Proteins in a Campylobacter jejuni NCTC 11168 and Lactococcus lactis co-culture grown microaerobically at 37 °C

Campylobacter jejuni is a microaerophilic gut bacterium and the leading bacterial cause of human intestinal infection, mostly acquired from poultry. Here the reference strain NCTC 11168 was grown together with the lactic acid bacterium Lactococcus lactis at 37 °C under low oxygen. The aim was to study how Campylobacter interacts with probiotic or food-associated bacteria, which may bear on its survival in biofilms. Proteins were extracted from the mixed culture, so the list contains proteins from both species.

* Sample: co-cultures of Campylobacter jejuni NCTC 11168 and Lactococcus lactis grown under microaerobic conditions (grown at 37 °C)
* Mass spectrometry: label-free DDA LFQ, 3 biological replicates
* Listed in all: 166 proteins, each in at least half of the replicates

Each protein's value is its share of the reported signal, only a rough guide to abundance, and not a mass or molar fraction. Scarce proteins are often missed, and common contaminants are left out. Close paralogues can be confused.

1. tuf Elongation factor Tu [O69303]	65000 ppm
2. cbf2 Putative peptidyl-prolyl cis-trans isomerase Cbf2 [Q0PAS1]	54000 ppm
3. hup DNA-binding protein HU [Q46121]	41000 ppm
4. groEL Chaperonin GroEL [O69289]	39000 ppm
5. atpD ATP synthase subunit beta [Q0PC30]	25000 ppm
6. aspA Aspartate ammonia-lyase [Q0PC50]	25000 ppm
7. flaA Flagellin A [P56963]	23000 ppm
8. trxA Thioredoxin [Q0PBZ0]	23000 ppm
9. dps DNA protection during starvation protein [Q0P891]	19000 ppm
10. Cj0358 Cytochrome C551 peroxidase [Q0PBF1]	18000 ppm
11. fldA Flavodoxin [Q0P8M7]	17000 ppm
12. atpA ATP synthase subunit alpha [Q9PJ21]	16000 ppm
13. acnB Aconitate hydratase B [Q0PA55]	14000 ppm
14. sucD Succinate--CoA ligase [Q0PAY2]	14000 ppm
15. Cj0998c Periplasmic protein [Q0P9Q4]	13000 ppm
16. tpx Thiol peroxidase [Q9PPE0]	13000 ppm
17. luxS S-ribosylhomocysteine lyase [Q9PN97]	12000 ppm
18. argG Argininosuccinate synthase [Q9PHK7]	12000 ppm
19. Cj0448c MCP-type signal transduction protein [Q0PB65]	12000 ppm
20. Cj1110c MCP-type signal transduction protein [Q0P9E4]	11000 ppm
21. hydB Ni/Fe-hydrogenase large subunit [Q0P8Z0]	11000 ppm
22. Cj0420 Periplasmic protein [Q0PB90]	10000 ppm
23. Cj0069 DUF6815 domain-containing protein [Q0PC64]	10000 ppm
24. Cj1419c Methyltransferase [Q0P8J5]	10000 ppm
25. ahpC Alkyl hydroperoxide reductase C [Q0PBH5]	9900 ppm
26. sodB Superoxide dismutase [Fe] [Q0PBW9]	9700 ppm
27. rrc Non-haem iron protein [Q0PCB3]	9700 ppm
28. tupA Tungstate-binding protein TupA [Q0P885]	9500 ppm
29. Cj1287c Malate oxidoreductase [Q0P8X0]	9300 ppm
30. fumC Fumarate hydratase class II [O69294]	9000 ppm
31. napA Periplasmic nitrate reductase [Q9PPD9]	8500 ppm
32. sucC Succinate--CoA ligase [ADP-forming] subunit beta [Q9PHY1]	8300 ppm
33. peb1A Major cell-binding factor [Q0P9X8]	8200 ppm
34. rpsA 30S ribosomal protein S1 [Q0PA05]	8100 ppm
35. frdB Fumarate reductase iron-sulfur subunit [Q0PBA0]	7400 ppm
36. porA Major outer membrane protein [P80672]	7000 ppm
37. Cj0264c trimethylamine-N-oxide reductase [Q0PBP1]	7000 ppm
38. cfbpA Iron-uptake ABC transport system,periplasmic iron-binding protein [Q0PBW4]	6900 ppm
39. Cj0355c Two-component regulator [Q0PBF4]	6800 ppm
40. ackA Acetate kinase [Q9PPL8]	6800 ppm
41. gapB Glyceraldehyde-3-phosphate dehydrogenase [Q9CDH4] from Lactococcus lactis	6800 ppm
42. frdA Fumarate reductase flavoprotein subunit [Q0PBA1]	6600 ppm
43. oorB OORB subunit of 2-oxoglutarate:acceptor oxidoreductase [Q0PAX9]	6600 ppm
44. cheV Chemotaxis protein [Q0PBM1]	6400 ppm
45. glnA Glutamine synthetase [Q0PAI0]	6000 ppm
46. Cj0427 Uncharacterized protein [Q0PB83]	5900 ppm
47. rplE Large ribosomal subunit protein uL5 [Q9PLY3]	5800 ppm
48. thiJ 4-methyl-5(Beta-hydroxyethyl)-thiazole monophosphate synthesis protein [Q0P9Z9]	5600 ppm
49. oorA OORA subunit of 2-oxoglutarate:acceptor oxidoreductase [Q0PAY0]	5600 ppm
50. cheW Chemotaxis protein [Q0PBM3]	5500 ppm
51. tig Trigger factor [Q46108]	5500 ppm
52. tuf Elongation factor Tu [Q9CEI0] from Lactococcus lactis	5400 ppm
53. Cj0715 5-hydroxyisourate hydrolase [Q0PAG4]	5300 ppm
54. Cj0559 Pyridine nucleotide-disulphide oxidoreductase [Q0PAV7]	5300 ppm
55. gltA Citrate synthase [Q0P7U8]	5200 ppm
56. pyk Pyruvate kinase [Q0PBB8]	5200 ppm
57. hup DNA-binding protein HU [Q9CI64] from Lactococcus lactis	5000 ppm
58. p19 Periplasmic protein p19 [Q0P7X0]	5000 ppm
59. fusA Elongation factor G [Q9PI16]	5000 ppm
60. clpB Chaperone protein ClpB [Q9CFF3] from Lactococcus lactis	4800 ppm, detected in 2 of 3
61. sodA Superoxide dismutase [Mn] [P0A4J1] from Lactococcus lactis	4500 ppm
62. oorC OORC subunit of 2-oxoglutarate:acceptor oxidoreductase [Q0PAX8]	4500 ppm
63. cheY Chemotaxis protein CheY homolog [P0C635]	4500 ppm
64. Cj1380 Periplasmic protein [Q0P8M9]	4400 ppm
65. trxB Thioredoxin reductase [Q0PBZ1]	4400 ppm
66. Cj1476c Pyruvate-flavodoxin oxidoreductase [Q0P8E1]	4300 ppm
67. acpP Acyl carrier protein [Q9PI64]	4300 ppm, detected in 2 of 3
68. Cj0373 D-2-hydroxyacid dehydrogenase [Q0PBD7]	4300 ppm
69. pta Phosphate acetyltransferase [Q0PAJ1]	4300 ppm
70. cheA histidine kinase [Q0PBM2]	4200 ppm
71. dnaK Chaperone protein DnaK [O69298]	4100 ppm
72. pckA Phosphoenolpyruvate carboxykinase (ATP) [Q9PP01]	4100 ppm
73. ftn Bacterial non-heme ferritin [Q46106]	4100 ppm, detected in 2 of 3
74. aspB Aspartate aminotransferase [Q0PAC8]	4000 ppm
75. icd Isocitrate dehydrogenase [Q0PAY5]	3700 ppm
76. ribH 6,7-dimethyl-8-ribityllumazine synthase [Q9PIB9]	3700 ppm
77. rpoA DNA-directed RNA polymerase subunit alpha [Q9PM80]	3700 ppm
78. glyA Serine hydroxymethyltransferase [P24531]	3600 ppm
79. flaB Flagellin B [P56964]	3400 ppm
80. galU UTP--glucose-1-phosphate uridylyltransferase [Q0P889]	3300 ppm
81. Cj0092 Periplasmic protein [Q0PC45]	3300 ppm
82. Cj0898 Histidine triad (HIT) family protein [Q0PA00]	3200 ppm
83. ilvE Branched-chain-amino-acid aminotransferase [Q0PBN6]	3200 ppm
84. guaB Inosine-5-monophosphate dehydrogenase [Q0P9J4]	3200 ppm
85. htrA Serine protease (Protease DO) [Q0P928]	3100 ppm
86. Cj0700 Chemotaxis protein [Q0PAH9]	3100 ppm
87. eno1 Enolase 1 [Q9CHS7] from Lactococcus lactis	3000 ppm
88. sdaA L-serine dehydratase [Q0P804]	2900 ppm
89. hemB Delta-aminolevulinic acid dehydratase [Q0P9Q7]	2900 ppm
90. fba Fructose-bisphosphate aldolase [Q0PAS0]	2900 ppm
91. htpG Chaperone protein HtpG [Q9PHZ3]	2700 ppm
92. sdhB Succinate dehydrogenase iron-sulfur subunit [Q0PB72]	2700 ppm
93. rpoC DNA-directed RNA polymerase subunit beta' [Q9CEN7] from Lactococcus lactis	2600 ppm, detected in 2 of 3
94. sdhC Succinate dehydrogenase subunit C [Q0PB71]	2600 ppm
95. metK methionine adenosyltransferase [Q0P9F8]	2400 ppm, detected in 2 of 3
96. prs Ribose-phosphate pyrophosphokinase [Q9PP15]	2400 ppm
97. eno Enolase [P42448]	2300 ppm
98. Cj1495c DUF507 family protein [Q0P8C2]	2300 ppm
99. Cj1426c Methyltransferase family protein [Q0P8I8]	2200 ppm, detected in 2 of 3
100. Cj0706 C4-type zinc ribbon domain-containing protein [Q0PAH3]	2200 ppm
101. pyrH Uridylate kinase [Q9PN24]	2200 ppm
102. greA Transcription elongation factor GreA [Q9PIK9]	2200 ppm, detected in 2 of 3
103. Cj1427c GDP-D-glycero-alpha-D-manno-heptose dehydrogenase [Q0P8I7]	2100 ppm, detected in 2 of 3
104. Cj0114 Periplasmic protein [Q0PC23]	2100 ppm, detected in 2 of 3
105. Cj1324 N-acetyl sugar amidotransferase [Q0P8T3]	2100 ppm
106. tsf Elongation factor Ts [Q9PNB4]	2000 ppm
107. fabI Enoyl-[acyl-carrier-protein] reductase [Q0P8L4]	2000 ppm
108. dapA 4-hydroxy-tetrahydrodipicolinate synthase [Q9PPB4]	2000 ppm
109. hemL Glutamate-1-semialdehyde 2,1-aminomutase [Q9PP70]	1900 ppm
110. Cj0075c Oxidoreductase iron-sulfur subunit [Q0PC60]	1900 ppm, detected in 2 of 3
111. mreB Cell shape-determining protein MreB [Q0PBM9]	1900 ppm
112. arcB Ornithine carbamoyltransferase, catabolic [P0C2U0] from Lactococcus lactis	1800 ppm
113. Cj1564 Methyl-accepting chemotaxis signal transduction protein [Q0P864]	1800 ppm, detected in 2 of 3
114. pxpA 5-oxoprolinase subunit A [Q9PMC8]	1800 ppm
115. cysM Cysteine synthase B [P71128]	1800 ppm
116. metB O-acetylhomoserine (Thiol)-lyase [Q0P7Q4]	1800 ppm
117. Cj1505c Two-component response regulator (SirA-like protein) [Q0P8B3]	1800 ppm
118. Cj0511 Secreted protease [Q0PB04]	1800 ppm, detected in 2 of 3
119. livK Branched-chain amino-acid ABC transport system,periplasmic binding protein [Q0P9N4]	1800 ppm
120. pglE UDP-N-acetylbacillosamine transaminase [Q0P9D3]	1700 ppm, detected in 2 of 3
121. peb3 Major antigenic peptide PEB3 [Q0PBL7]	1700 ppm, detected in 2 of 3
122. hydA Ni/Fe-hydrogenase small chain [Q0P8Y9]	1600 ppm
123. pdhD Dihydrolipoyl dehydrogenase [Q9CJD8] from Lactococcus lactis	1600 ppm, detected in 2 of 3
124. Cj1178c Highly acidic protein [Q0P978]	1600 ppm
125. ptcB PTS system cellobiose-specific EIIB component [Q9CIF0] from Lactococcus lactis	1600 ppm, detected in 2 of 3
126. rplN Large ribosomal subunit protein uL14 [Q0P7T4]	1600 ppm, detected in 2 of 3
127. rplI Large ribosomal subunit protein bL9 [Q9PHK8]	1600 ppm, detected in 2 of 3
128. Cj0807 Oxidoreductase [Q0PA83]	1600 ppm
129. pycB Pyruvate carboxylase B subunit [Q0P9W6]	1500 ppm
130. gne UDP-glucose 4-epimerase [Q0P9C3]	1500 ppm
131. rpsB Small ribosomal subunit protein uS2 [Q9PNB3]	1400 ppm, detected in 2 of 3
132. slyD Peptidyl-prolyl cis-trans isomerase [Q0PC22]	1400 ppm, detected in 2 of 3
133. ppa Inorganic pyrophosphatase [Q9PHM9]	1400 ppm, detected in 2 of 3
134. serC Phosphoserine aminotransferase [Q9PIH3]	1400 ppm, detected in 2 of 3
135. ilvC Ketol-acid reductoisomerase (NADP(+)) [Q9PHN5]	1400 ppm, detected in 2 of 3
136. Cj1613c Pyridoxamine 5-phosphate oxidase [Q0P815]	1400 ppm, detected in 2 of 3
137. groEL Chaperonin GroEL [P37282] from Lactococcus lactis	1300 ppm, detected in 2 of 3
138. Cj0172c Saccharopine dehydrogenase [Q0PBW7]	1300 ppm, detected in 2 of 3
139. Cj0073c LUD domain-containing protein [Q0PC62]	1300 ppm, detected in 2 of 3
140. serS Serine--tRNA ligase [Q9PIB3]	1200 ppm, detected in 2 of 3
141. rplA Large ribosomal subunit protein uL1 [Q9PI34]	1200 ppm, detected in 2 of 3
142. rpmD Large ribosomal subunit protein uL30 [Q9CDY1] from Lactococcus lactis	1200 ppm, detected in 2 of 3
143. fliW Flagellar assembly factor FliW [Q0P9H9]	1100 ppm, detected in 2 of 3
144. Cj0449c DUF465 domain-containing protein [Q0PB64]	1100 ppm, detected in 2 of 3
145. fabF 3-oxoacyl-[acyl-carrier-protein] synthase 2 [Q0PB68]	1100 ppm, detected in 2 of 3
146. Cj0725c Molybdopterin biosynthesis protein [Q0PAF4]	1100 ppm, detected in 2 of 3
147. gltX2 Glutamate--tRNA ligase 2 [O52914]	1000 ppm, detected in 2 of 3
148. gatB Aspartyl/glutamyl-tRNA(Asn/Gln) amidotransferase subunit B [Q9PN98]	1000 ppm, detected in 2 of 3
149. hisD Histidinol dehydrogenase [Q9PM77]	1000 ppm, detected in 2 of 3
150. tolB Tol-Pal system protein TolB [Q9PJ14]	1000 ppm, detected in 2 of 3
151. Cj0554 DUF2891 domain-containing protein [Q0PAW2]	1000 ppm, detected in 2 of 3
152. Cj1548c NADP-dependent alcohol dehydrogenase [Q0P877]	1000 ppm
153. sdhA Succinate dehydrogenase flavoprotein subunit [Q0PB73]	1000 ppm
154. Cj1270c 2-nitropropane dioxygenase,oxidoreductase protein [Q0P8Y6]	1000 ppm, detected in 2 of 3
155. asd Aspartate-semialdehyde dehydrogenase [Q59291]	980 ppm, detected in 2 of 3
156. leuA 2-isopropylmalate synthase [Q9PLV9]	970 ppm, detected in 2 of 3
157. pgk Phosphoglycerate kinase [Q9PMQ5]	970 ppm, detected in 2 of 3
158. purA Adenylosuccinate synthetase [Q9PMG4]	900 ppm
159. Cj0020c Cytochrome C551 peroxidase [Q0PCA5]	870 ppm, detected in 2 of 3
160. fur Ferric uptake regulation protein [P0C631]	760 ppm, detected in 2 of 3
161. putA L-glutamate gamma-semialdehyde dehydrogenase [Q0P8B5]	750 ppm, detected in 2 of 3
162. Cj1279c Fibronectin domain-containing lipoprotein [Q0P8X7]	680 ppm, detected in 2 of 3
163. Cj1545c MdaB protein homolog [Q0P880]	670 ppm
164. ccoO Cb-type cytochrome C oxidase subunit II [Q0P8C8]	640 ppm, detected in 2 of 3
165. Cj0265c Cytochrome C-type haem-binding periplasmic protein [Q0PBP0]	620 ppm, detected in 2 of 3
166. dnaN Beta sliding clamp [Q0PCC3]	600 ppm, detected in 2 of 3

Besides abundant housekeeping proteins such as elongation factor Tu, GroEL and the DNA-binding protein HU, the list is rich in Campylobacter respiratory enzymes, including periplasmic nitrate reductase, fumarate reductase, hydrogenase and a TMAO reductase, and in oxidative-stress defences such as AhpC, SodB, thiol peroxidase, Dps and a cytochrome c peroxidase. Aspartate ammonia-lyase ranks high, in keeping with this organism's reliance on amino acids rather than sugars for carbon. Values are each protein's share of the total signal in the sample, not absolute amounts. Because two species were grown together, ranks also reflect the species' relative amounts in the culture, and conserved proteins such as EF-Tu or GroEL could include contributions from either organism.